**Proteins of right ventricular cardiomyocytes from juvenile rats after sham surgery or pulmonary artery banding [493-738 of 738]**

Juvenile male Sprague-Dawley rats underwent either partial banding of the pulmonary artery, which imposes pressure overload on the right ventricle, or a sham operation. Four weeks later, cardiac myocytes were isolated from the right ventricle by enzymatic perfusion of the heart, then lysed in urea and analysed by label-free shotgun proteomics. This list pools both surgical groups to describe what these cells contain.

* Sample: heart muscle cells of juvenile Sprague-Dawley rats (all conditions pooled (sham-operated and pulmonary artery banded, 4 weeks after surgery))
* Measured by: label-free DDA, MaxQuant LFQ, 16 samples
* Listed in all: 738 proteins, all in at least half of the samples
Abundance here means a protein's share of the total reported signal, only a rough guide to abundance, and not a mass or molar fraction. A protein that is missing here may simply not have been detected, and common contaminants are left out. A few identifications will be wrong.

* Ppp2r1b [26 ppm]
* Cmbl [26 ppm]
* Naxe [26 ppm, seen in 15 of 16]
* Rhoa [25 ppm]
* Pabpc1 [25 ppm, seen in 15 of 16]
* Bzw2 [25 ppm]
* Erlin2 [25 ppm]
* Rpl27a [24 ppm]
* Ehd2 [24 ppm, seen in 15 of 16]
* Cct4 [24 ppm]
* Ywhaz [24 ppm]
* Plaa [24 ppm, seen in 15 of 16]
* Acox1 [24 ppm]
* Qdpr [24 ppm, seen in 15 of 16]
* Higd1a [23 ppm]
* Gpx4 [23 ppm]
* Rps23 [23 ppm]
* Gstm7 [22 ppm]
* Mlip [22 ppm, seen in 15 of 16]
* Cds2 [22 ppm]
* H1-5 [22 ppm]
* Pacsin2 [22 ppm, seen in 15 of 16]
* Slc2a4 [22 ppm]
* Aco1 [22 ppm]
* Tmem126a [21 ppm]
* Psma5 [21 ppm, seen in 14 of 16]
* Isoc2 [21 ppm]
* Adh5 [21 ppm]
* Lrrc8e [21 ppm]
* Rac1 [21 ppm, seen in 15 of 16]
* Phyh [21 ppm]
* Rtn3 [21 ppm]
* Quinone oxidoreductase-like protein 2 (B0BNC9) [21 ppm]
* Bcam [20 ppm]
* Itgb1 [20 ppm]
* Psma1 [19 ppm]
* Flot2 [19 ppm]
* Rpl24 [19 ppm]
* Idh1 [19 ppm, seen in 13 of 16]
* Vim [19 ppm, seen in 12 of 16]
* Actr1a [19 ppm, seen in 15 of 16]
* Rps12 [19 ppm]
* Sar1b [18 ppm]
* Cpt1a [18 ppm]
* Psma7 [18 ppm, seen in 15 of 16]
* Cav3 [18 ppm, seen in 13 of 16]
* Coq5 [18 ppm]
* Rpn2 [18 ppm]
* Ybx1 [18 ppm]
* Acadsb [17 ppm, seen in 15 of 16]
* Rtn4 [17 ppm]
* Prkar2a [17 ppm, seen in 15 of 16]
* Rpl38 [17 ppm]
* Rpl12 [17 ppm]
* Psma2 [16 ppm]
* Cyb5a [16 ppm]
* Ndufaf4 [16 ppm]
* Txnrd2 [16 ppm, seen in 15 of 16]
* Rpl13a [16 ppm]
* Nsfl1c [16 ppm, seen in 13 of 16]
* Nutf2 [16 ppm, seen in 14 of 16]
* Myh9 [16 ppm, seen in 11 of 16]
* Rps15 [16 ppm]
* Pgls [16 ppm]
* Tomm70 [16 ppm]
* Rpl35a [16 ppm]
* Hnrnpu [16 ppm, seen in 14 of 16]
* Tmed10 [16 ppm]
* Itga7 [16 ppm, seen in 15 of 16]
* Myo1c [16 ppm]
* Acyp2 [15 ppm, seen in 13 of 16]
* Klhl41 [15 ppm, seen in 14 of 16]
* Ube2v2 [15 ppm, seen in 14 of 16]
* Abcc9 [15 ppm]
* Ppfia3 [15 ppm, seen in 15 of 16]
* Ilk [15 ppm, seen in 15 of 16]
* Akr7a2 [15 ppm]
* Cd59 [15 ppm]
* Abcb7 [14 ppm]
* Tcp1 [14 ppm]
* Anp32a [14 ppm, seen in 14 of 16]
* Rps5 [14 ppm, seen in 15 of 16]
* Mrpl10 [14 ppm, seen in 14 of 16]
* Kpnb1 [14 ppm]
* Dnaja2 [14 ppm, seen in 14 of 16]
* Tecr [14 ppm]
* Rpl26 [14 ppm]
* Nqo2 [14 ppm, seen in 14 of 16]
* Bckdk [14 ppm, seen in 15 of 16]
* Gja1 [14 ppm, seen in 15 of 16]
* Rpl28 [14 ppm]
* Gcsh [14 ppm]
* Abcb8 [14 ppm, seen in 15 of 16]
* Tfam [14 ppm]
* Rps17 [14 ppm, seen in 15 of 16]
* Actr3 [13 ppm, seen in 14 of 16]
* Ddost [13 ppm, seen in 15 of 16]
* Psmd2 [13 ppm, seen in 15 of 16]
* Gria2/Gria4 [13 ppm, seen in 13 of 16]
* Adhfe1 [13 ppm, seen in 11 of 16]
* Timm23 [13 ppm]
* Nampt [13 ppm, seen in 14 of 16]
* Mavs [13 ppm]
* Cct5 [13 ppm]
* Rps27/Rps27l [13 ppm]
* Lap3 [13 ppm, seen in 13 of 16]
* Coro6 [12 ppm]
* Rps25 [12 ppm, seen in 15 of 16]
* Rps26 [12 ppm, seen in 15 of 16]
* Nap1l4 [12 ppm]
* E2f8 [12 ppm, seen in 15 of 16]
* Vars1 [12 ppm]
* Pc [12 ppm]
* Abcb4 [12 ppm]
* Hnrnph1/Hnrnph2 [12 ppm, seen in 14 of 16]
* Rab1A [12 ppm]
* Trim54/Trim63/Trim55 [11 ppm]
* Rala/Ralb [11 ppm]
* Lmod2 [11 ppm]
* Ywhaq [11 ppm]
* Kyat1 [11 ppm, seen in 15 of 16]
* Cyp2b15/Cyp2b12 [11 ppm, seen in 12 of 16]
* Tmx2 [11 ppm]
* Uncharacterized protein C6orf136 homolog (Q6MG12) [11 ppm, seen in 15 of 16]
* Rpl36a [11 ppm]
* Ube2d2/Ube2d3 [11 ppm, seen in 15 of 16]
* Acot7 [11 ppm]
* Tmlhe [11 ppm, seen in 14 of 16]
* Gsta4 [11 ppm, seen in 15 of 16]
* Taco1 [11 ppm]
* Ptges3 [11 ppm, seen in 12 of 16]
* Uggt1 [11 ppm, seen in 10 of 16]
* Camk2d/Camk2a/Camk2g/… [11 ppm, seen in 13 of 16]
* Hmgb1 [10 ppm, seen in 13 of 16]
* Speg [10 ppm]
* Hyou1 [10 ppm]
* Eloc [10 ppm, seen in 13 of 16]
* Fxn [9.9 ppm]
* Skp1 [9.9 ppm, seen in 12 of 16]
* Mfn1 [9.8 ppm]
* Tomm40 [9.7 ppm, seen in 15 of 16]
* Synj2bp [9.7 ppm]
* Lyrm7 [9.6 ppm, seen in 10 of 16]
* Ccdc51 [9.6 ppm]
* Glod4 [9.5 ppm, seen in 15 of 16]
* Capza1 [9.5 ppm, seen in 15 of 16]
* Psmc5 [9.5 ppm, seen in 12 of 16]
* Por [9.4 ppm]
* Elob [9.3 ppm, seen in 14 of 16]
* Nexn [9.2 ppm, seen in 13 of 16]
* Cand2 [9.1 ppm, seen in 15 of 16]
* Adk [9 ppm, seen in 15 of 16]
* Ddx39b/Ddx39a [9 ppm]
* Mrpl37 [9 ppm, seen in 10 of 16]
* Tpm2 [8.9 ppm, seen in 10 of 16]
* S100a1 [8.8 ppm, seen in 10 of 16]
* Hnrnpdl [8.5 ppm, seen in 14 of 16]
* Nudt2 [8.4 ppm]
* Prps1/Prps2 [8 ppm, seen in 12 of 16]
* Tpp1 [7.8 ppm, seen in 13 of 16]
* Ncl [7.7 ppm, seen in 15 of 16]
* Mvp [7.6 ppm, seen in 13 of 16]
* Otub1 [7.3 ppm, seen in 14 of 16]
* Ppp2r2a [7.2 ppm, seen in 13 of 16]
* Psmb3 [7.2 ppm, seen in 11 of 16]
* Psmc4 [7.2 ppm]
* Mrps31 [7.1 ppm, seen in 15 of 16]
* Matr3 [7 ppm, seen in 14 of 16]
* Slc27a1 [7 ppm, seen in 12 of 16]
* Col1a1 [7 ppm, seen in 8 of 16]
* Afg1l [7 ppm, seen in 11 of 16]
* Tf [6.9 ppm]
* Tomm20 [6.9 ppm]
* Ddx1 [6.8 ppm, seen in 15 of 16]
* Prkaa2/Prkaa1 [6.6 ppm, seen in 15 of 16]
* Rabep1 [6.6 ppm, seen in 11 of 16]
* Hnrnpc [6.6 ppm, seen in 13 of 16]
* Atp6v1b2 [6.5 ppm, seen in 12 of 16]
* Slc25a42 [6.5 ppm, seen in 15 of 16]
* Fdx1 [6.5 ppm]
* Rpl37a [6.5 ppm, seen in 9 of 16]
* Atad3a [6.4 ppm, seen in 15 of 16]
* Ghitm [6.4 ppm, seen in 14 of 16]
* Tmem14c [6.3 ppm]
* Psme2 [6.2 ppm, seen in 11 of 16]
* Aldh3a2/Aldh3a1 [6 ppm, seen in 13 of 16]
* Serbp1 [5.9 ppm, seen in 8 of 16]
* Psmc3 [5.9 ppm, seen in 9 of 16]
* Psmb1 [5.9 ppm, seen in 14 of 16]
* Sardh [5.9 ppm, seen in 14 of 16]
* Vapb [5.7 ppm, seen in 11 of 16]
* Tagln2 [5.6 ppm, seen in 10 of 16]
* Alad [5.4 ppm, seen in 13 of 16]
* Ran [5.4 ppm, seen in 11 of 16]
* Cbr4 [5.3 ppm, seen in 10 of 16]
* Acy1b/Acy1a [5 ppm, seen in 9 of 16]
* Ptpmt1 [5 ppm, seen in 14 of 16]
* Hmbs [4.9 ppm]
* Hnrnpd [4.8 ppm, seen in 8 of 16]
* Mrpl17 [4.8 ppm, seen in 14 of 16]
* Psmd13 [4.7 ppm]
* Anxa4 [4.6 ppm, seen in 11 of 16]
* Naprt [4.6 ppm, seen in 12 of 16]
* Psmb5 [4.6 ppm, seen in 11 of 16]
* Pafah1b1 [4.6 ppm, seen in 13 of 16]
* Ctnnb1 [4.6 ppm]
* Fxr1 [4.4 ppm]
* Rab11fip1 [4.2 ppm, seen in 10 of 16]
* Itpa [4.2 ppm, seen in 10 of 16]
* Pfkp [4.1 ppm, seen in 9 of 16]
* Spr [4.1 ppm, seen in 13 of 16]
* Rnh1 [4 ppm, seen in 12 of 16]
* Mapk14 [4 ppm, seen in 13 of 16]
* Acp1 [4 ppm, seen in 8 of 16]
* Nedd8 [3.9 ppm, seen in 10 of 16]
* Psma3 [3.9 ppm, seen in 9 of 16]
* Paics [3.8 ppm, seen in 11 of 16]
* Gars1 [3.7 ppm, seen in 14 of 16]
* Psmb2 [3.7 ppm, seen in 9 of 16]
* Hnrnpa3 [3.7 ppm, seen in 8 of 16]
* Rab14 [3.6 ppm, seen in 9 of 16]
* Dtnb [3.5 ppm, seen in 9 of 16]
* Myzap [3.4 ppm]
* Mthfd1 [3.4 ppm, seen in 10 of 16]
* Eif3j [3.2 ppm, seen in 8 of 16]
* Tars2 [3.1 ppm, seen in 15 of 16]
* Pgd [3.1 ppm]
* Lnpep [3 ppm, seen in 15 of 16]
* Taldo1 [2.8 ppm, seen in 8 of 16]
* Psmd1 [2.7 ppm, seen in 10 of 16]
* Cops2 [2.7 ppm, seen in 8 of 16]
* Ppp1r12a [2.6 ppm, seen in 15 of 16]
* Cand1 [2.5 ppm, seen in 13 of 16]
* Ttc3 [2.3 ppm, seen in 9 of 16]
* Ankrd1 [2.2 ppm, seen in 8 of 16]
* Sord [2.1 ppm, seen in 9 of 16]
* Pex19 [2 ppm, seen in 15 of 16]
* Capns1 [1.9 ppm, seen in 14 of 16]
* Ppp1r7 [1.9 ppm, seen in 8 of 16]
* S100a4 [1.8 ppm, seen in 11 of 16]
* Alb [1.7 ppm, seen in 12 of 16]
* Sec31a [1.7 ppm, seen in 13 of 16]
* Abcf1 [1.6 ppm, seen in 8 of 16]
* Actr2 [1.5 ppm]
* Gsta3 [0.79 ppm, seen in 8 of 16]
* Atp6v1e1 [0.41 ppm]